# Bos taurus GRPEL1 – GrpE protein homolog 1, mitochondrial

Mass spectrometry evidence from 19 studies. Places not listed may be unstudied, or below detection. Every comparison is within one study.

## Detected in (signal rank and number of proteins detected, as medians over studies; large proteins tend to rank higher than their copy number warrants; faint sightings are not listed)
• 8-12 cell embryo [#310 of 1600 (1 study)]
• granulosa cells [#510 of 4100 (1 study)]
• 4-6 cell embryo [#320 of 1600 (1 study)]
• MDBK cells (Bos taurus with Caprine alphaherpesvirus 1) [#480 of 3100 (1 study)]
• MDBK cells [#540 of 3100 (1 study)]
• embryo [#440 of 1700 (1 study)]
• corpus luteum [#520 of 1700 (1 study)]
• testis [#840 of 4400 (1 study)]
• blastocyst [#690 of 2200 (2 studies, 520 to 870)]
• rumen wall [#370 of 560 (1 study)]
• kidney [#1100 of 5200 (1 study)]
• sperm [#810 of 2000 (2 studies, 680 to 950)]
• rumen epithelium [#1100 of 3000 (1 study)]
• arcuate nucleus [#1600 of 4300 (1 study)]
• endometrial epithelial cells [#1000 of 1700 (1 study)]
• cumulus cells [#1300 of 2100 (1 study)]
• anterior pituitary [#1800 of 3800 (1 study)]
• soft palate epithelial cells (Bos taurus with Foot-and-mouth disease virus) [#1500 of 2400 (1 study)]
• myoblasts [#2800 of 4800 (1 study)]

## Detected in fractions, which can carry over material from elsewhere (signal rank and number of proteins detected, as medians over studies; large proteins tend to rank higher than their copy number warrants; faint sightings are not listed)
• heart, mitochondria [#380 of 3500 (1 study)]

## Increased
• corpus luteum of German Fleckvieh dairy cows; estrous cycle day 8-12 vs day 5-7: 1.6× (n=8)